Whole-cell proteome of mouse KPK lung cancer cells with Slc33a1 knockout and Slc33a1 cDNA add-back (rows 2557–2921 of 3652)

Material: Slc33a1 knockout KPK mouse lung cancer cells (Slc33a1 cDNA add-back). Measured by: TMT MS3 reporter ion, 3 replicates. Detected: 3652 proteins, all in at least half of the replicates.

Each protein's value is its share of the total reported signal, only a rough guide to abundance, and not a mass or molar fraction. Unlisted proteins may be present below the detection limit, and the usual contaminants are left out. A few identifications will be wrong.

Ubl7 (Ubiquitin-like protein 7): 55 ppm; Ube2h (Ubiquitin-conjugating enzyme E2 H): 55 ppm; Txn2 (Thioredoxin, mitochondrial): 55 ppm; Eif2b3 (Eukaryotic translation initiation factor 2B, subunit 3): 55 ppm; Rdh13 (Retinol dehydrogenase 13): 55 ppm; Ciao2b (Cytosolic iron-sulfur assembly component 2B): 55 ppm; Ncapd3 (Condensin-2 complex subunit D3): 55 ppm; Msi2 (RNA-binding protein Musashi homolog 2): 55 ppm; Tmtc3 (Dolichyl-phosphate-mannose--protein mannosyltransferase): 55 ppm; Slc26a2 (Sulfate transporter): 55 ppm; Gtf2e1 (General transcription factor IIE subunit 1): 55 ppm; Rybp (RING1 and YY1-binding protein): 54 ppm; Ist1 (IST1 homolog): 54 ppm; Cnot8 (CCR4-NOT transcription complex subunit 8): 54 ppm; Fam8a1 (Family with sequence similarity 8, member A1): 54 ppm; Tsc22d1 (TSC22 domain family protein 1): 54 ppm; Ercc2 (General transcription and DNA repair factor IIH helicase subunit XPD): 54 ppm; Cdc27 (Cell division cycle protein 27 homolog): 54 ppm; Polr1c (DNA-directed RNA polymerases I and III subunit RPAC1): 54 ppm; Pdxk (Pyridoxal kinase): 54 ppm; Suz12 (Polycomb protein Suz12): 54 ppm; Psme2 (Proteasome activator complex subunit 2): 54 ppm; Ago2 (Protein argonaute-2): 54 ppm; Arfip1 (Arfaptin-1): 54 ppm.
Brms1l (Breast cancer metastasis-suppressor 1-like protein): 54 ppm; Med23 (Mediator complex subunit 23): 54 ppm; Foxg1 (Forkhead box protein G1): 54 ppm; Snap23 (Synaptosomal-associated protein): 54 ppm; Pdcd6 (Programmed cell death protein 6): 54 ppm; Tmlhe (Trimethyllysine dioxygenase, mitochondrial): 53 ppm; Fto (Alpha-ketoglutarate-dependent dioxygenase FTO): 53 ppm; Cybc1 (Cytochrome b-245 chaperone 1): 53 ppm; Ccnb1 (G2/mitotic-specific cyclin-B1): 53 ppm; Stx3 (Syntaxin-3): 53 ppm; Lin7c (Protein lin-7 homolog C): 53 ppm; Dhx40 (Probable ATP-dependent RNA helicase DHX40): 53 ppm; Sting1 (Stimulator of interferon genes protein): 53 ppm; Atrx (Transcriptional regulator ATRX): 53 ppm; Hpdl (4-hydroxyphenylpyruvate dioxygenase-like protein): 53 ppm; Diaph1 (Protein diaphanous homolog 1): 53 ppm; Cnot2 (CCR4-NOT transcription complex subunit 2): 53 ppm; Pcm1 (Pericentriolar material 1 protein): 53 ppm; Snrnp40 (U5 small nuclear ribonucleoprotein 40 kDa protein): 53 ppm; Dgcr8 (Microprocessor complex subunit DGCR8): 53 ppm; Sec16a (Protein transport protein Sec16A): 53 ppm; AK157302 (cDNA sequence AK157302): 53 ppm; Slco2a1 (Solute carrier organic anion transporter family member 2A1): 53 ppm; Pcid2 (PCI domain-containing protein 2): 52 ppm.
Cant1 (Soluble calcium-activated nucleotidase 1): 52 ppm; Arpc5l (Actin-related protein 2/3 complex subunit 5-like protein): 52 ppm; Rab11a (Ras-related protein Rab-11A): 52 ppm; Abhd16a (Phosphatidylserine lipase ABHD16A): 52 ppm; Maco1 (Macoilin): 52 ppm; Stk10 (Serine/threonine-protein kinase 10): 52 ppm; Safb (Scaffold attachment factor B1): 52 ppm; Gna13 (Guanine nucleotide-binding protein subunit alpha-13): 52 ppm; Sec23ip (SEC23-interacting protein): 52 ppm; Fmnl3 (Formin-like protein 3): 52 ppm; Chmp2a (Charged multivesicular body protein 2a): 52 ppm; Naxe (NAD(P)H-hydrate epimerase): 52 ppm; Cops5 (COP9 signalosome complex subunit 5): 52 ppm; Chaf1a (Chromatin assembly factor 1 subunit A): 52 ppm; Pofut1 (GDP-fucose protein O-fucosyltransferase 1): 52 ppm; Galnt7 (N-acetylgalactosaminyltransferase 7): 52 ppm; Gpc1 (Glypican-1): 52 ppm; Mboat7 (Membrane-bound acylglycerophosphatidylinositol O-acyltransferase MBOAT7): 52 ppm; Haspin (Serine/threonine-protein kinase haspin): 52 ppm; Uqcr10 (Cytochrome b-c1 complex subunit 9): 51 ppm; Dnajc21 (DnaJ homolog subfamily C member 21): 51 ppm; Pmm2 (Phosphomannomutase 2): 51 ppm; Snx7 (Sorting nexin-7): 51 ppm; Acin1 (Apoptotic chromatin condensation inducer in the nucleus): 51 ppm.
Papola (Poly(A) polymerase alpha): 51 ppm; Polr2g (DNA-directed RNA polymerase II subunit RPB7): 51 ppm; Cers2 (Ceramide synthase 2): 51 ppm; Plk1 (Serine/threonine-protein kinase PLK1): 51 ppm; Nacc1 (Nucleus accumbens-associated protein 1): 51 ppm; Setdb1 (Histone-lysine N-methyltransferase SETDB1): 51 ppm; Arpc5 (Actin-related protein 2/3 complex subunit 5): 51 ppm; Fdx2 (Ferredoxin-2, mitochondrial): 51 ppm; Vps4b (Vacuolar protein sorting-associated protein 4B): 51 ppm; Chaf1b (Chromatin assembly factor 1 subunit B): 51 ppm; Eif2d (Eukaryotic translation initiation factor 2D): 51 ppm; Gorasp1 (Golgi reassembly-stacking protein 1): 51 ppm; Mllt1 (Btk-PH-domain binding protein): 50 ppm; Mtor (Serine/threonine-protein kinase mTOR): 50 ppm; Aacs (Acetoacetyl-CoA synthetase): 50 ppm; Aak1 (AP2-associated protein kinase 1): 50 ppm; Polr1a (DNA-directed RNA polymerase I subunit RPA1): 50 ppm; Aurka (Aurora kinase A): 50 ppm; Taf6l (TAF6-like RNA polymerase II p300/CBP-associated factor-associated factor 65 kDa subunit 6L): 50 ppm; Fbl (rRNA 2'-O-methyltransferase fibrillarin): 50 ppm; Clca3a1 (Calcium-activated chloride channel regulator 3A-1): 50 ppm; Ddrgk1 (DDRGK domain-containing protein 1): 50 ppm; Tor1aip2 (Torsin-1A-interacting protein 2): 50 ppm; Nif3l1 (NIF3-like protein 1): 50 ppm.
Nop9 (Nucleolar protein 9): 50 ppm; Ndufaf2 (NADH dehydrogenase [ubiquinone] 1 alpha subcomplex assembly factor 2): 50 ppm; Marchf5 (E3 ubiquitin-protein ligase MARCHF5): 50 ppm; Slc2a1 (Solute carrier family 2, facilitated glucose transporter member 1): 50 ppm; Cox17 (Cytochrome c oxidase copper chaperone): 50 ppm; Ddr1 (Epithelial discoidin domain-containing receptor 1): 49 ppm; Zfp36l2 (mRNA decay activator protein ZFP36L2): 49 ppm; Sra1 (Steroid receptor RNA activator 1): 49 ppm; Golga1 (Golgin subfamily A member 1): 49 ppm; Nop58 (Nucleolar protein 58): 49 ppm; Vps45 (Vacuolar protein sorting-associated protein 45): 49 ppm; Hspbp1 (Hsp70-binding protein 1): 49 ppm; Eny2 (Transcription and mRNA export factor ENY2): 49 ppm; Psme3ip1 (PSME3-interacting protein): 49 ppm; Tefm (Transcription elongation factor, mitochondrial): 49 ppm; Tma16 (Translation machinery-associated protein 16): 49 ppm; Ociad1 (OCIA domain-containing protein 1): 49 ppm; Sh3bgrl (Adapter Sh3bgrl): 49 ppm; Csrp1 (Cysteine and glycine-rich protein 1): 49 ppm; Cope (Coatomer subunit epsilon): 49 ppm; Ajuba (LIM domain-containing protein ajuba): 49 ppm; Igbp1 (Immunoglobulin-binding protein 1): 49 ppm; Sqle (Squalene monooxygenase): 48 ppm; Snu13 (NHP2-like protein 1): 48 ppm.
Slc30a9 (Proton-coupled zinc antiporter SLC30A9, mitochondrial): 48 ppm; Scyl2 (SCY1-like protein 2): 48 ppm; Mrps16 (Small ribosomal subunit protein bS16m): 48 ppm; Grk6 (G protein-coupled receptor kinase): 48 ppm; Pard6b (Partitioning defective 6 homolog beta): 48 ppm; Strn3 (Striatin-3): 48 ppm; Sel1l (Protein sel-1 homolog 1): 48 ppm; Mydgf (Myeloid-derived growth factor): 48 ppm; Smndc1 (Survival of motor neuron-related-splicing factor 30): 48 ppm; Ehmt2 (Histone-lysine N-methyltransferase EHMT2): 48 ppm; Cask (Peripheral plasma membrane protein CASK): 48 ppm; Eloa (Elongin-A): 48 ppm; Tram1 (Translocating chain-associated membrane protein 1): 48 ppm; Rela (Transcription factor p65): 48 ppm; Hgh1 (Protein HGH1 homolog): 48 ppm; Cstf1 (Cleavage stimulation factor subunit 1): 47 ppm; Ints12 (Integrator complex subunit 12): 47 ppm; Fv1 (Friend virus susceptibility protein 1): 47 ppm; Mrps25 (Small ribosomal subunit protein mS25): 47 ppm; Cd151 (CD151 antigen): 47 ppm; Becn1 (Beclin-1): 47 ppm; Mrpl30 (Large ribosomal subunit protein uL30m): 47 ppm; Parvb (Beta-parvin): 47 ppm; Rab24 (Ras-related protein Rab-24): 47 ppm.
Anxa6 (Annexin A6): 47 ppm; Ppwd1 (Peptidylprolyl isomerase domain and WD repeat-containing protein 1): 47 ppm; Mlkl (Mixed lineage kinase domain-like protein): 47 ppm; Malsu1 (Mitochondrial assembly of ribosomal large subunit protein 1): 47 ppm; Procr (Endothelial protein C receptor): 47 ppm; Pin1 (Peptidyl-prolyl cis-trans isomerase NIMA-interacting 1): 47 ppm; Ubl4a (Ubiquitin-like protein 4A): 47 ppm; Palm (Paralemmin-1): 47 ppm; Fmnl1 (Formin-like protein 1): 47 ppm; Cmss1 (Protein CMSS1): 47 ppm; Zcchc8 (Zinc finger CCHC domain-containing protein 8): 47 ppm; Zc3h8 (Zinc finger CCCH domain-containing protein 8): 47 ppm; Vps13c (Intermembrane lipid transfer protein VPS13C): 47 ppm; Wrnip1 (ATPase WRNIP1): 47 ppm; Bcap29 (B-cell receptor-associated protein 29): 47 ppm; Pcdh7 (Protocadherin 7): 47 ppm; Yap1 (Transcriptional coactivator YAP1): 47 ppm; Senp3 (Sentrin-specific protease 3): 47 ppm; Gipc1 (PDZ domain-containing protein GIPC1): 47 ppm; Nom1 (Nucleolar MIF4G domain-containing protein 1): 46 ppm; Lmo7 (LIM domain only 7): 46 ppm; Tmed5 (Transmembrane emp24 domain-containing protein 5): 46 ppm; Sco1 (Protein SCO1 homolog, mitochondrial): 46 ppm; Gclc (Glutamate--cysteine ligase catalytic subunit): 46 ppm.
Ppox (Protoporphyrinogen oxidase): 46 ppm; Sap18 (18 kDa Sin3-associated polypeptide): 46 ppm; Scaf4 (SR-related and CTD-associated factor 4): 46 ppm; Agrn (Agrin): 46 ppm; Junb (Transcription factor JunB): 46 ppm; Arvcf (Splicing regulator ARVCF): 46 ppm; Lad1 (Ladinin-1): 46 ppm; Kgd4 (Alpha-ketoglutarate dehydrogenase component 4): 46 ppm; Hnrnpc (Heterogeneous nuclear ribonucleoproteins C1/C2): 46 ppm; Chmp6 (Charged multivesicular body protein 6): 46 ppm; P4ha2 (Procollagen-proline 4-dioxygenase): 46 ppm; Acad11 (Acyl-CoA dehydrogenase family member 11): 46 ppm; Laptm4a (Lysosomal-associated transmembrane protein 4A): 46 ppm; Maea (E3 ubiquitin-protein transferase MAEA): 46 ppm; Tmed7 (Transmembrane p24-trafficking protein 7): 45 ppm; Osbpl9 (Oxysterol-binding protein): 45 ppm; Bpnt2 (Golgi-resident adenosine 3',5'-bisphosphate 3'-phosphatase): 45 ppm; Rap1gds1 (Rap1 GTPase-GDP dissociation stimulator 1): 45 ppm; Twf1 (Twinfilin-1): 45 ppm; Ppan (Suppressor of SWI4 1 homolog): 45 ppm; Aqr (RNA helicase aquarius): 45 ppm; Kntc1 (Kinetochore-associated protein 1): 45 ppm; Mideas (Mitotic deacetylase-associated SANT domain protein): 45 ppm; Sde2 (Splicing regulator SDE2): 45 ppm.
Mtch1 (Mitochondrial carrier homolog 1): 45 ppm; Wdr43 (WD repeat-containing protein 43): 45 ppm; Rad18 (E3 ubiquitin-protein ligase RAD18): 45 ppm; Exosc5 (Exosome complex component RRP46): 45 ppm; Timeless (Protein timeless homolog): 45 ppm; Emc10 (ER membrane protein complex subunit 10): 45 ppm; Chka (Choline kinase alpha): 45 ppm; Mrpl23 (Large ribosomal subunit protein uL23m): 45 ppm; Tpm2 (Tropomyosin beta chain): 45 ppm; Ltn1 (E3 ubiquitin-protein ligase listerin): 45 ppm; Rpl7l1 (Large ribosomal subunit protein uL30-like 1): 44 ppm; Rabep2 (Rab GTPase-binding effector protein 2): 44 ppm; Ociad2 (OCIA domain-containing protein 2): 44 ppm; Rbm5 (RNA-binding protein 5): 44 ppm; Erap1 (Endoplasmic reticulum aminopeptidase 1): 44 ppm; Ensa (Alpha-endosulfine): 44 ppm; Nob1 (RNA-binding protein NOB1): 44 ppm; Crk (Adapter molecule crk): 44 ppm; Niban1 (Protein Niban 1): 44 ppm; Glb1 (Beta-galactosidase): 44 ppm; Tmem59 (Transmembrane protein 59): 44 ppm; Gpr89 (Golgi pH regulator): 44 ppm; Spg21 (Maspardin): 44 ppm; Rab4b (Ras-related protein Rab-4B): 44 ppm.
Ddx55 (ATP-dependent RNA helicase DDX55): 44 ppm; Cdk13 (Cyclin-dependent kinase 13): 43 ppm; Utp3 (Something about silencing protein 10): 43 ppm; Fgd3 (FYVE, RhoGEF and PH domain-containing protein 3): 43 ppm; Lypla1 (Acyl-protein thioesterase 1): 43 ppm; Spats2 (Spermatogenesis-associated serine-rich protein 2): 43 ppm; Pdia5 (Protein disulfide-isomerase A5): 43 ppm; Txndc17 (Thioredoxin domain-containing protein 17): 43 ppm; Ndufb8 (NADH dehydrogenase [ubiquinone] 1 beta subcomplex subunit 8, mitochondrial): 43 ppm; Rmdn1 (Regulator of microtubule dynamics protein 1): 43 ppm; Ebna1bp2 (Probable rRNA-processing protein EBP2): 43 ppm; Bud23 (18S rRNA (guanine-N(7))-methyltransferase): 43 ppm; Wdr6 (tRNA (34-2'-O)-methyltransferase regulator WDR6): 43 ppm; Ppp1r8 (Nuclear inhibitor of protein phosphatase 1): 43 ppm; Pik3r2 (Phosphatidylinositol 3-kinase regulatory subunit beta): 43 ppm; Heatr1 (HEAT repeat-containing protein 1): 43 ppm; Abcb8 (Mitochondrial potassium channel ATP-binding subunit): 43 ppm; Ube2b (Ubiquitin-conjugating enzyme E2 B): 43 ppm; Kdm4b (Lysine-specific demethylase 4B): 43 ppm; Prps2 (Ribose-phosphate pyrophosphokinase 2): 43 ppm; Eml1 (Echinoderm microtubule-associated protein-like 1): 43 ppm; Sgpp1 (Sphingosine-1-phosphate phosphatase 1): 43 ppm; Prkrip1 (PRKR-interacting protein 1): 43 ppm; Stom (Stomatin): 42 ppm.
Ext2 (Exostosin-2): 42 ppm; Rbpj (Recombining binding protein suppressor of hairless): 42 ppm; Atp6v1h (V-type proton ATPase subunit H): 42 ppm; Dhx57 (Putative ATP-dependent RNA helicase DHX57): 42 ppm; Slc44a1 (Choline transporter-like protein 1): 42 ppm; Poglut1 (Protein O-glucosyltransferase 1): 42 ppm; Gabpa (GA-binding protein alpha chain): 42 ppm; Wdr77 (Methylosome protein WDR77): 42 ppm; Gm20671 (Phosphatidylserine decarboxylase): 42 ppm; Uqcc2 (Ubiquinol-cytochrome c reductase complex assembly factor 2): 42 ppm; Rps28 (Small ribosomal subunit protein eS28): 42 ppm; Zfand5 (AN1-type zinc finger protein 5): 42 ppm; Nfib (Nuclear factor 1 B-type): 42 ppm; Gpatch1 (G patch domain-containing protein 1): 42 ppm; Lrrc8d (Volume-regulated anion channel subunit LRRC8D): 42 ppm; Parl (Presenilin-associated rhomboid-like protein, mitochondrial): 42 ppm; Decr2 (Peroxisomal 2,4-dienoyl-CoA reductase [(3E)-enoyl-CoA-producing]): 42 ppm; Ranbp9 (Ran-binding protein 9): 41 ppm; Mcts1 (Malignant T-cell-amplified sequence 1): 41 ppm; Mrpl2 (Large ribosomal subunit protein uL2m): 41 ppm; Tinagl1 (Tubulointerstitial nephritis antigen-like): 41 ppm; Gpr107 (Protein GPR107): 41 ppm; Chmp5 (Charged multivesicular body protein 5): 41 ppm; Nup43 (Nucleoporin Nup43): 41 ppm.
Nop16 (Nucleolar protein 16): 41 ppm; Tns3 (Tensin-3): 41 ppm; Rap2c (Ras-related protein Rap-2c): 41 ppm; Zmym4 (Zinc finger MYM-type protein 4): 41 ppm; Mad2l1 (Mitotic spindle assembly checkpoint protein MAD2A): 41 ppm; Vamp3 (Vesicle-associated membrane protein 3): 41 ppm; Fbxo6 (F-box only protein 6): 41 ppm; Cers6 (Ceramide synthase 6): 41 ppm; Samd4b (Protein Smaug homolog 2): 41 ppm; Ilk (Scaffold protein ILK): 41 ppm; Tbc1d10b (TBC1 domain family member 10B): 41 ppm; Rad23a (UV excision repair protein RAD23 homolog A): 41 ppm; Ccdc90b (Coiled-coil domain-containing protein 90B, mitochondrial): 41 ppm; Man1b1 (Endoplasmic reticulum mannosyl-oligosaccharide 1,2-alpha-mannosidase): 41 ppm; Snx1 (Sorting nexin-1): 41 ppm; Htatip2 (Oxidoreductase HTATIP2): 41 ppm; Neu1 (Sialidase-1): 40 ppm; Adgrl3 (Adhesion G protein-coupled receptor L3): 40 ppm; Fblim1 (Filamin-binding LIM protein 1): 40 ppm; Tgfb1 (Transforming growth factor beta-1 proprotein): 40 ppm; Parva (Alpha-parvin): 40 ppm; Rbm12 (RNA-binding protein 12): 40 ppm; Dglucy (D-glutamate cyclase, mitochondrial): 40 ppm; Numb (Protein numb homolog): 40 ppm.
Slc6a9 (Sodium- and chloride-dependent glycine transporter 1): 40 ppm; Chp1 (Calcineurin B homologous protein 1): 40 ppm; Zfyve9 (Zinc finger FYVE domain-containing protein): 40 ppm; Sigirr (Single Ig IL-1-related receptor): 40 ppm; Cks2 (Cyclin-dependent kinases regulatory subunit 2): 40 ppm; Cox7a2 (Cytochrome c oxidase subunit 7A2, mitochondrial): 40 ppm; Adgre5 (Adhesion G protein-coupled receptor E5): 40 ppm; Tmem120a (Transmembrane protein 120A): 40 ppm; Gstm5 (Glutathione S-transferase Mu 5): 40 ppm; Rheb (GTP-binding protein Rheb): 40 ppm; Brd8 (Bromodomain-containing protein 8): 40 ppm; 4930522L14Rik (RIKEN cDNA 4930522L14 gene): 40 ppm; Cdkal1 (Threonylcarbamoyladenosine tRNA methylthiotransferase): 40 ppm; Runx2 (Runt-related transcription factor 2): 40 ppm; Epb41l5 (Band 4.1-like protein 5): 40 ppm; Ube2g1 (Ubiquitin-conjugating enzyme E2 G1): 40 ppm; Serinc3 (Serine incorporator 3): 40 ppm; Ptpn12 (Tyrosine-protein phosphatase non-receptor type 12): 39 ppm; Snrpb2 (U2 small nuclear ribonucleoprotein B''): 39 ppm; Rnpep (Aminopeptidase B): 39 ppm; Wdr44 (WD repeat-containing protein 44): 39 ppm; Vps28 (Vacuolar protein sorting-associated protein 28 homolog): 39 ppm; Mrfap1 (MORF4 family-associated protein 1): 39 ppm; Pole (DNA polymerase epsilon catalytic subunit A): 39 ppm.
Thumpd1 (THUMP domain-containing protein 1): 39 ppm; Akr7a2 (Aflatoxin B1 aldehyde reductase member 2): 39 ppm; Pgrmc1 (Membrane-associated progesterone receptor component 1): 39 ppm; Sparc (Osteonectin): 39 ppm; Phldb1 (Pleckstrin homology-like domain family B member 1): 39 ppm; Tollip (Toll-interacting protein): 39 ppm; Bckdhb (2-oxoisovalerate dehydrogenase subunit beta, mitochondrial): 39 ppm; Rnf114 (E3 ubiquitin-protein ligase RNF114): 39 ppm; Ints1 (Integrator complex subunit 1): 39 ppm; Washc1 (WASH complex subunit 1): 39 ppm; Mink1 (Misshapen-like kinase 1): 39 ppm; Dtymk (Thymidylate kinase): 39 ppm; Slc44a2 (Choline transporter-like protein 2): 39 ppm; Utp6 (U3 small nucleolar RNA-associated protein 6 homolog): 39 ppm; Cul4a (Cullin-4A): 39 ppm; Hexa (Beta-hexosaminidase subunit alpha): 38 ppm; Ints15 (Integrator complex subunit 15): 38 ppm; Sdhaf4 (Succinate dehydrogenase assembly factor 4, mitochondrial): 38 ppm; Hexim1 (Protein HEXIM1): 38 ppm; Ncbp2 (Nuclear cap-binding protein subunit 2): 38 ppm; Creb1 (Cyclic AMP-responsive element-binding protein 1): 38 ppm; Mgat2 (Alpha-1,6-mannosyl-glycoprotein 2-beta-N-acetylglucosaminyltransferase): 38 ppm; Tmem106b (Transmembrane protein 106B): 38 ppm; Hmgcl (Hydroxymethylglutaryl-CoA lyase, mitochondrial): 38 ppm.
Smg8 (Nonsense-mediated mRNA decay factor SMG8): 38 ppm; Acsf3 (Malonate--CoA ligase ACSF3, mitochondrial): 38 ppm; Cnot11 (CCR4-NOT transcription complex subunit 11): 38 ppm; Coa6 (Cytochrome c oxidase assembly factor 6 homolog): 38 ppm; Lpgat1 (Acyl-CoA:lysophosphatidylglycerol acyltransferase 1): 38 ppm; Foxred1 (FAD-dependent oxidoreductase domain-containing protein 1): 38 ppm; Manbal (Protein MANBAL): 38 ppm; Nde1 (Nuclear distribution protein nudE homolog 1): 38 ppm; Cwc22 (Pre-mRNA-splicing factor CWC22 homolog): 38 ppm; Pcyt1a (Choline-phosphate cytidylyltransferase A): 38 ppm; Anapc4 (Anaphase-promoting complex subunit 4): 38 ppm; Bola1 (BolA-like protein 1): 38 ppm; Map7d1 (MAP7 domain-containing protein 1): 38 ppm; Chd8 (Chromodomain-helicase-DNA-binding protein 8): 38 ppm; Cip2a (Protein CIP2A): 37 ppm; Polr2c (DNA-directed RNA polymerase II subunit RPB3): 37 ppm; Mrpl53 (Large ribosomal subunit protein mL53): 37 ppm; Pop4 (Ribonuclease P protein subunit p29): 37 ppm; Mgat1 (Alpha-1,3-mannosyl-glycoprotein 2-beta-N-acetylglucosaminyltransferase): 37 ppm; Ccdc22 (Coiled-coil domain-containing protein 22): 37 ppm; Retreg1 (Reticulophagy regulator 1): 37 ppm; Mrpl21 (Large ribosomal subunit protein bL21m): 37 ppm; Pol (Retrovirus-related Pol polyprotein): 37 ppm; Steap2 (Metalloreductase STEAP2): 37 ppm.
Srcap (Snf2-related CREBBP activator protein): 37 ppm; Dicer1 (Endoribonuclease Dicer): 37 ppm; Mbd3 (Methyl-CpG-binding domain protein 3): 37 ppm; Ndufa6 (NADH dehydrogenase [ubiquinone] 1 alpha subcomplex subunit 6): 37 ppm; Haus1 (HAUS augmin-like complex subunit 1): 37 ppm.